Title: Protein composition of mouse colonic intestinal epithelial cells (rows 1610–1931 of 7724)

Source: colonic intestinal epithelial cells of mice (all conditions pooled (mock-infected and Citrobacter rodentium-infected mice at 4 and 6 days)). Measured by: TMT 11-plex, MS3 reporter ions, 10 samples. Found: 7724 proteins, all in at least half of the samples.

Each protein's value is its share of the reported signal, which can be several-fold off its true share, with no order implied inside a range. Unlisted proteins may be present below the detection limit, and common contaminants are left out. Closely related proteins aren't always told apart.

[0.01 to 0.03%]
Aak1, AP2-associated protein kinase 1
Aars2, Alanine--tRNA ligase, mitochondrial
Abhd16a, Phosphatidylserine lipase ABHD16A
Abi1, Abl interactor 1
Acad10, Acyl-CoA dehydrogenase family member 10
Acbd5, Acyl-CoA-binding domain-containing protein 5
Acot9, Acyl-coenzyme A thioesterase 9, mitochondrial
Acp6, Lysophosphatidic acid phosphatase type 6
Actl6a, Actin-like protein 6A
Adar, Double-stranded RNA-specific adenosine deaminase
Add1, Alpha-adducin
Add3, Gamma-adducin
Afg1l, AFG1-like ATPase
Agk, Acylglycerol kinase, mitochondrial
Ago2, Protein argonaute-2
Agpat2, 1-acyl-sn-glycerol-3-phosphate acyltransferase beta
Aldh5a1, Succinate-semialdehyde dehydrogenase, mitochondrial
Alyref, THO complex subunit 4
Anapc1, Anaphase-promoting complex subunit 1
Anxa7, Annexin A7
Apaf1, Apoptotic protease-activating factor 1
Apmap, Adipocyte plasma membrane-associated protein
Apoa1, Apolipoprotein A-I
Appl1, DCC-interacting protein 13-alpha
Arfgef3, Brefeldin A-inhibited guanine nucleotide-exchange protein 3
Arhgap21, Rho GTPase-activating protein 21
Arhgap35, Rho GTPase-activating protein 35
Arhgef10l, Rho guanine nucleotide exchange factor 10-like protein
Arid1b, AT-rich interactive domain-containing protein 1B
Arpin, Arpin
Atm, Serine-protein kinase ATM
Atp6v1c1, V-type proton ATPase subunit C 1
Atp8a1, Phospholipid-transporting ATPase IA
Atxn2, Ataxin-2
B3gnt3, N-acetyllactosaminide beta-1,3-N-acetylglucosaminyltransferase 3
B4galt1, Beta-1,4-galactosyltransferase 1
Baz1a, Bromodomain adjacent to zinc finger domain protein 1A
Bcs1l, Mitochondrial chaperone BCS1
Blvrb, Flavin reductase (NADPH)
Bod1l, Biorientation of chromosomes in cell division protein 1-like 1
Bop1, Ribosome biogenesis protein BOP1
Brd4, Bromodomain-containing protein 4
C1galt1, Glycoprotein-N-acetylgalactosamine 3-beta-galactosyltransferase 1
Camk2d, Calcium/calmodulin-dependent protein kinase type II subunit delta
Capn13, Calpain-13
Cbr2, Carbonyl reductase [NADPH] 2
Ccdc90b, Coiled-coil domain-containing protein 90B, mitochondrial
Cdc16, Cell division cycle protein 16 homolog
Cdc37, Hsp90 co-chaperone Cdc37
Cdc40, Pre-mRNA-processing factor 17
Cdc42bpg, Serine/threonine-protein kinase MRCK gamma
Cdc73, Parafibromin
Cdcp1, CUB domain-containing protein 1
Cep55, Centrosomal protein of 55 kDa
Chd1, Chromodomain-helicase-DNA-binding protein 1
Chmp4b, Charged multivesicular body protein 4b
Chordc1, Cysteine and histidine-rich domain-containing protein 1
Cisd1, CDGSH iron-sulfur domain-containing protein 1
Clpb, Mitochondrial disaggregase
Clta, Clathrin light chain A
Coa3, Cytochrome c oxidase assembly factor 3 homolog, mitochondrial
Colgalt1, Procollagen galactosyltransferase 1
Cope, Coatomer subunit epsilon
Coro1a, Coronin-1A
Crat, Carnitine O-acetyltransferase
Crot, Peroxisomal carnitine O-octanoyltransferase
Csk, Tyrosine-protein kinase CSK
Csnk2a1, Casein kinase II subunit alpha
Ctps1, CTP synthase 1
Ctps2, CTP synthase 2
Ctsz, Cathepsin Z
Cul4b, Cullin-4B
Cyp2s1, Cytochrome P450 2S1
Dab2ip, Disabled homolog 2-interacting protein
Dap3, Small ribosomal subunit protein mS29
Dbnl, Drebrin-like protein
Ddah1, N(G),N(G)-dimethylarginine dimethylaminohydrolase 1
Ddx27, Probable ATP-dependent RNA helicase DDX27
Ddx41, Probable ATP-dependent RNA helicase DDX41
Dera, Deoxyribose-phosphate aldolase
Dhrs1, Dehydrogenase/reductase SDR family member 1
Dlg1, Disks large homolog 1
Dock6, Dedicator of cytokinesis protein 6
Dpep1, Dipeptidase 1
Dpf2, Zinc finger protein ubi-d4
Efhd2, EF-hand domain-containing protein D2
Ehd2, EH domain-containing protein 2
Eif2ak2, Interferon-induced, double-stranded RNA-activated protein kinase
Eif3m, Eukaryotic translation initiation factor 3 subunit M
Eif4a2, Eukaryotic initiation factor 4A-II
Elac2, Zinc phosphodiesterase ELAC protein 2
Elapor1, Endosome/lysosome-associated apoptosis and autophagy regulator 1
Emc8, ER membrane protein complex subunit 8
Epb41l1, Band 4.1-like protein 1
Erc1, ELKS/Rab6-interacting/CAST family member 1
Exoc1, Exocyst complex component 1
Exoc3, Exocyst complex component 3
Faf1, FAS-associated factor 1
Farp1, FERM, ARHGEF and pleckstrin domain-containing protein 1
Fars2, Phenylalanine--tRNA ligase, mitochondrial
Fastkd2, FAST kinase domain-containing protein 2, mitochondrial
Fbp2, Fructose-1,6-bisphosphatase isozyme 2
Fcho2, F-BAR domain only protein 2
Fermt1, Fermitin family homolog 1
Fhod1, FH1/FH2 domain-containing protein 1
Fmr1, Fragile X messenger ribonucleoprotein 1
Fut2, Galactoside alpha-(1,2)-fucosyltransferase 2
Fxr1, RNA-binding protein FXR1
Fyco1, FYVE and coiled-coil domain-containing protein 1
G3bp2, Ras GTPase-activating protein-binding protein 2
Gatad2a, Transcriptional repressor p66 alpha
Gatad2b, Transcriptional repressor p66-beta
Gbp1, Guanylate-binding protein 1
Gcnt3, Beta-1,3-galactosyl-O-glycosyl-glycoprotein beta-1,6-N-acetylglucosaminyltransferase 3
Gfm2, Ribosome-releasing factor 2, mitochondrial
Glyr1, Cytokine-like nuclear factor N-PAC
Gna11, Guanine nucleotide-binding protein subunit alpha-11
Got1, Aspartate aminotransferase, cytoplasmic
Gripap1, GRIP1-associated protein 1
Gsdmc2, Gasdermin-C2
Gstk1, Glutathione S-transferase kappa 1
Gstm5, Glutathione S-transferase Mu 5
Gusb, Beta-glucuronidase
Gys1, Glycogen [starch] synthase, muscle
H1-1, Histone H1.1
H2az1, Histone H2A.Z
Hdac1, Histone deacetylase 1
Herc4, Probable E3 ubiquitin-protein ligase HERC4
Hgs, Hepatocyte growth factor-regulated tyrosine kinase substrate
Hmgcr, 3-hydroxy-3-methylglutaryl-coenzyme A reductase
Hmgcs1, Hydroxymethylglutaryl-CoA synthase, cytoplasmic
Hmox2, Heme oxygenase 2
Hnrnpa0, Heterogeneous nuclear ribonucleoprotein A0
Hnrnph1, Heterogeneous nuclear ribonucleoprotein H
Hpcal1, Hippocalcin-like protein 1
Hprt1, Hypoxanthine-guanine phosphoribosyltransferase
Hsd11b2, 11-beta-hydroxysteroid dehydrogenase type 2
Hsd17b10, 3-hydroxyacyl-CoA dehydrogenase type-2
Hsd3b3, 3 beta-hydroxysteroid dehydrogenase/Delta 5-->4-isomerase type 3
Hspa12a, Heat shock 70 kDa protein 12A
Ifi27l2b, Interferon alpha-inducible protein 27-like protein 2B
Ilk, Scaffold protein ILK
Impa1, Inositol monophosphatase 1
Impdh2, Inosine-5'-monophosphate dehydrogenase 2
Insl5, Insulin-like peptide INSL5
Insr, Insulin receptor
Ints7, Integrator complex subunit 7
Ipo7, Importin-7
Itpr2, Inositol 1,4,5-trisphosphate-gated calcium channel ITPR2
Itsn1, Intersectin-1
Kdm3b, Lysine-specific demethylase 3B
Kif1c, Kinesin-like protein KIF1C
Lancl2, LanC-like protein 2
Ldah, Lipid droplet-associated hydrolase
Lemd3, Inner nuclear membrane protein Man1
Limk2, LIM domain kinase 2
Lmtk2, Serine/threonine-protein kinase LMTK2
Lrrfip2, Leucine-rich repeat flightless-interacting protein 2
Ltn1, E3 ubiquitin-protein ligase listerin
Lypla2, Acyl-protein thioesterase 2
M6pr, Cation-dependent mannose-6-phosphate receptor
Mad1l1, Mitotic spindle assembly checkpoint protein MAD1
Man1a1, Mannosyl-oligosaccharide 1,2-alpha-mannosidase IA
Man1a2, Mannosyl-oligosaccharide 1,2-alpha-mannosidase IB
Manba, Beta-mannosidase
Maob, Amine oxidase [flavin-containing] B
Map7, Ensconsin
Mapk1, Mitogen-activated protein kinase 1
Mapre2, Microtubule-associated protein RP/EB family member 2
Marcks, Myristoylated alanine-rich C-kinase substrate
Micu2, Calcium uptake protein 2, mitochondrial
Mrpl19, Large ribosomal subunit protein bL19m
Mrpl38, Large ribosomal subunit protein mL38
Mrpl45, Large ribosomal subunit protein mL45
Mrps18b, Small ribosomal subunit protein mS40
Msra, Mitochondrial peptide methionine sulfoxide reductase
Mtch1, Mitochondrial carrier homolog 1
Mycbp2, E3 ubiquitin-protein ligase MYCBP2
Myo10, Unconventional myosin-X
Myo19, Unconventional myosin-XIX
Naa25, N-alpha-acetyltransferase 25, NatB auxiliary subunit
Naa35, N-alpha-acetyltransferase 35, NatC auxiliary subunit
Nadk2, NAD kinase 2, mitochondrial
Napg, Gamma-soluble NSF attachment protein
Ncaph, Condensin complex subunit 2
Ncbp1, Nuclear cap-binding protein subunit 1
Ndufa6, NADH dehydrogenase [ubiquinone] 1 alpha subcomplex subunit 6
Ndufaf4, NADH dehydrogenase [ubiquinone] 1 alpha subcomplex assembly factor 4
Ndufb5, NADH dehydrogenase [ubiquinone] 1 beta subcomplex subunit 5, mitochondrial
Ndufb9, NADH dehydrogenase [ubiquinone] 1 beta subcomplex subunit 9
Ndufs4, NADH dehydrogenase [ubiquinone] iron-sulfur protein 4, mitochondrial
Nf1, Neurofibromin
Ngly1, Peptide-N(4)-(N-acetyl-beta-glucosaminyl)asparagine amidase
Ngp, Neutrophilic granule protein
Nipsnap1, Protein NipSnap homolog 1
Nit2, Omega-amidase NIT2
Nme1, Nucleoside diphosphate kinase A
Nmi, N-myc-interactor
Nup50, Nuclear pore complex protein Nup50
Nup54, Nuclear pore complex protein Nup54
Nxf1, Nuclear RNA export factor 1
Oga, Protein O-GlcNAcase
Oxsr1, Serine/threonine-protein kinase OSR1
P2rx4, P2X purinoceptor 4
Pafah1b1, Platelet-activating factor acetylhydrolase IB subunit beta
Parn, Poly(A)-specific ribonuclease PARN
Pcyt1a, Choline-phosphate cytidylyltransferase A
Pde2a, cGMP-dependent 3',5'-cyclic phosphodiesterase
Pde5a, cGMP-specific 3',5'-cyclic phosphodiesterase
Pdhx, Pyruvate dehydrogenase protein X component, mitochondrial
Pebp1, Phosphatidylethanolamine-binding protein 1
Pes1, Pescadillo homolog
Pgp, Glycerol-3-phosphate phosphatase
Pigs, GPI-anchor transamidase component PIGS
Pnpla6, Patatin-like phospholipase domain-containing protein 6
Ppie, Peptidyl-prolyl cis-trans isomerase E
Ppp1r10, Serine/threonine-protein phosphatase 1 regulatory subunit 10
Ppp1r21, Protein phosphatase 1 regulatory subunit 21
Ppp5c, Serine/threonine-protein phosphatase 5
Prkar2a, cAMP-dependent protein kinase type II-alpha regulatory subunit
Prpf3, U4/U6 small nuclear ribonucleoprotein Prp3
Psip1, PC4 and SFRS1-interacting protein
Pspc1, Paraspeckle component 1
Ptges3, Prostaglandin E synthase 3
Ptk2, Focal adhesion kinase 1
Ptpa, Serine/threonine-protein phosphatase 2A activator
Pycard, Apoptosis-associated speck-like protein containing a CARD
Rab11fip1, Rab11 family-interacting protein 1
Rab5c, Ras-related protein Rab-5C
Rabgap1, Rab GTPase-activating protein 1
Rap1b, Ras-related protein Rap-1b
Raver1, Ribonucleoprotein PTB-binding 1
Rb1, Retinoblastoma-associated protein
Rbm10, RNA-binding protein 10
Rbm17, Splicing factor 45
Rbm22, Pre-mRNA-splicing factor RBM22
Rbm26, RNA-binding protein 26
Rbmxl1, RNA binding motif protein, X-linked-like-1
Rdh11, Retinol dehydrogenase 11
Rdh14, Retinol dehydrogenase 14
Rhog, Rho-related GTP-binding protein RhoG
Riox2, Ribosomal oxygenase 2
Rmdn3, Regulator of microtubule dynamics protein 3
Rpl13, Large ribosomal subunit protein eL13
Rpl14, Large ribosomal subunit protein eL14
Rpl18, Large ribosomal subunit protein eL18
Rpl21, Large ribosomal subunit protein eL21
Rpl24, Large ribosomal subunit protein eL24
Rpl26, Large ribosomal subunit protein uL24
Rpl29, Large ribosomal subunit protein eL29
Rreb1, Ras-responsive element-binding protein 1
Rtf1, RNA polymerase-associated protein RTF1 homolog
S100a10, Protein S100-A10
S100a6, Protein S100-A6
Sae1, SUMO-activating enzyme subunit 1
Sars2, Serine--tRNA ligase, mitochondrial
Satb2, DNA-binding protein SATB2
Sbf1, Myotubularin-related protein 5
Scpep1, Retinoid-inducible serine carboxypeptidase
Sec23ip, SEC23-interacting protein
Sec62, Translocation protein SEC62
Serpinc1, Antithrombin-III
Setd3, Actin-histidine N-methyltransferase
Sf1, Splicing factor 1
Sgta, Small glutamine-rich tetratricopeptide repeat-containing protein alpha
Shroom2, Protein Shroom2
Slc26a3, Chloride anion exchanger
Smu1, WD40 repeat-containing protein SMU1
Snap23, Synaptosomal-associated protein 23
Snrpd3, Small nuclear ribonucleoprotein Sm D3
Sort1, Sortilin
Spint1, Kunitz-type protease inhibitor 1
Ssr4, Translocon-associated protein subunit delta
Stam2, Signal transducing adapter molecule 2
Stk38l, Serine/threonine-protein kinase 38-like
Stk4, Serine/threonine-protein kinase 4
Strbp, Spermatid perinuclear RNA-binding protein
Sult1a1, Sulfotransferase 1A1
Swap70, Switch-associated protein 70
Synj2bp, Synaptojanin-2-binding protein
Sytl2, Synaptotagmin-like protein 2
Timm10, Mitochondrial import inner membrane translocase subunit Tim10
Timm50, Mitochondrial import inner membrane translocase subunit TIM50
Tmt1b, Thiol S-methyltransferase TMT1B
Tp53bp1, TP53-binding protein 1
Tprn, Taperin
Trappc12, Trafficking protein particle complex subunit 12
Trim16, Tripartite motif-containing protein 16
Trim2, Tripartite motif-containing protein 2
Trim56, E3 ubiquitin-protein ligase TRIM56
Trio, Triple functional domain protein
Trip10, Cdc42-interacting protein 4
Trmt1l, tRNA (guanine(27)-N(2))-dimethyltransferase
Trpm4, Transient receptor potential cation channel subfamily M member 4
Ttc38, Tetratricopeptide repeat protein 38
Tuba4a, Tubulin alpha-4A chain
Tut7, Terminal uridylyltransferase 7
Txnrd1, Thioredoxin reductase 1, cytoplasmic
U2af1, Splicing factor U2AF 35 kDa subunit
Uba3, NEDD8-activating enzyme E1 catalytic subunit
Ubap2, Ubiquitin-associated protein 2
Ugt1a7, UDP-glucuronosyltransferase 1A7
Umps, Uridine 5'-monophosphate synthase
Urb1, Nucleolar pre-ribosomal-associated protein 1
Usp10, Ubiquitin carboxyl-terminal hydrolase 10
Usp19, Ubiquitin carboxyl-terminal hydrolase 19
Utp6, U3 small nucleolar RNA-associated protein 6 homolog
Vars2, Valine--tRNA ligase, mitochondrial
Virma, Protein virilizer homolog
Vps11, Vacuolar protein sorting-associated protein 11 homolog
Vps13b, Intermembrane lipid transfer protein VPS13B
Vps26a, Vacuolar protein sorting-associated protein 26A
Vps36, Vacuolar protein-sorting-associated protein 36
Vps4b, Vacuolar protein sorting-associated protein 4B
Vps53, Vacuolar protein sorting-associated protein 53 homolog
Wdhd1, WD repeat and HMG-box DNA-binding protein 1
Wdr3, WD repeat-containing protein 3
Wdr43, WD repeat-containing protein 43
Wdr44, WD repeat-containing protein 44
Wdr75, WD repeat-containing protein 75
Ywhab, 14-3-3 protein beta/alpha
Zc3h15, Zinc finger CCCH domain-containing protein 15